hdeA (Acid stress chaperone HdeA), Escherichia coli [P0AES9]

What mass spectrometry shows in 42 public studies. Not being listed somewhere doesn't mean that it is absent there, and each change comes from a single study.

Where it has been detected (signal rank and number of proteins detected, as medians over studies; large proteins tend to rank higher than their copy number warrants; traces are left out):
  cultured cells (Escherichia coli with Escherichia phage hildybeyeler) [rank 120 of 2400 (1 study)]
  biofilm [rank 180 of 1800 (1 study)]
  cultured cells [rank 280 of 1800 (34 studies, middle half 100 to 590)]
  cultured cells (Escherichia coli with Eggerthella lenta) [rank 340 of 1300 (1 study)]
  adhered cells [rank 330 of 1000 (1 study)]
  cultured cells (Escherichia coli with Escherichia virus T7) [rank 1400 of 2700 (1 study)]

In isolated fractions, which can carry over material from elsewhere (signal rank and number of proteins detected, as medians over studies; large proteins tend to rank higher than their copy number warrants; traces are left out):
  cultured cells, cell surface [rank 6 of 700 (1 study)]
  cultured cells, extracellular vesicles [rank 24 of 660 (2 studies, 9 to 38)]
  cultured cells, insoluble fraction [rank 340 of 1900 (1 study)]

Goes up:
  uropathogenic Escherichia coli CFT073 cells grown in MOPS glucose minimal medium; fur deletion vs wild type, anaerobic growth: 1.7-fold (n=3)
  Escherichia coli K-12 DH5α cells grown in M9LB medium; early stationary phase vs exponential phase: 2.6-fold (n=3)
  Escherichia coli K-12 MG1655 cells grown in Gutnick minimal medium and nitrogen-starved for 24 h; sdsR deletion vs wild type: 1.6-fold (n=3)
  Escherichia coli BW25113 cells grown in M9 minimal medium; argR deletion vs wild type, both in glucose plus L-arginine: 3.4-fold (n=3)
  Escherichia coli BW25113 cells grown in M9 minimal medium; glucose plus casamino acids vs glucose only, wild type: 3.5-fold (n=3)
  Escherichia coli BW25113 cells grown in M9 minimal medium; glucose plus casamino acids vs glucose only, argR deletion: 4.2-fold (n=3)
  Escherichia coli cells grown in M9 minimal medium; strain LY177 vs strain BW25113, both in glucose: 3-fold (n=3)
  engineered E. coli strain MX203 cultures; 0.05 mM IPTG vs no IPTG, phaB plasmid: 3.8-fold (n=3)

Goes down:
  Escherichia coli MG1655 cells grown in LB; dnaKJ deletion vs wild type: 44-fold (n=2)
  Escherichia coli MG1655 cells grown in LB; dnaKJ and lon deletion vs wild type: 12-fold (n=2)
  Escherichia coli BW25113 cultures carrying the pMW118 vector; ssrA deletion vs wild type, both with pMW118 vector: 1.6-fold (n=3)
  Escherichia coli K-12 cells; editing-deficient IleRS vs wild-type IleRS, both with clpB deletion and valine added: 6.8-fold (n=4)
  Escherichia coli K-12 cells; valine added vs no addition, editing-deficient IleRS with clpB deletion: 3-fold (n=4)
  Escherichia coli K-12 MG1655 cells grown in MOPS glucose minimal medium; aerobic vs anaerobic growth, wild type: 2.3-fold (n=3)
  Escherichia coli K-12 cells growing in LB; 90 min outgrowth vs stationary phase (0 min): 14-fold (n=2)
  extraintestinal pathogenic Escherichia coli strain UTI89 grown in LB to mid-log phase; miaA deletion vs wild type: quantified only in wild type (n=3)
  Escherichia coli MG1655 cultures grown to mid-log phase; rpoB H526Y mutant vs wild type: 9.8-fold (n=3)
  Escherichia coli MG1655 cultures grown to mid-log phase; relA spoT double mutant vs wild type: 4.1-fold (n=3)
  Escherichia coli K-12 MG1655 cells grown in Gutnick minimal medium and nitrogen-starved for 24 h; hfq deletion vs wild type: 6.2-fold (n=3)
  Escherichia coli BW25113 cells grown anaerobically in LB with nitrate; mnmA deletion vs wild type: 12-fold (n=3)
  engineered formatotrophic Escherichia coli K4 strains carrying the mevalonate pathway plasmid; K4M* strain vs K4e parental strain, during mevalonate production: 1.8-fold (n=4)
  engineered formatotrophic Escherichia coli K4 strains carrying the mevalonate pathway plasmid; evolved K4Me1 vs K4e parental strain, during mevalonate production: 5.7-fold (n=4)
  engineered formatotrophic Escherichia coli K4 strains carrying the mevalonate pathway plasmid; evolved K4Me2 vs K4e parental strain, during mevalonate production: 10-fold (n=4)
  engineered formatotrophic Escherichia coli K4 strains; K4M* strain vs K4e parental strain: 5.8-fold (n=3); this study has 2 more such comparisons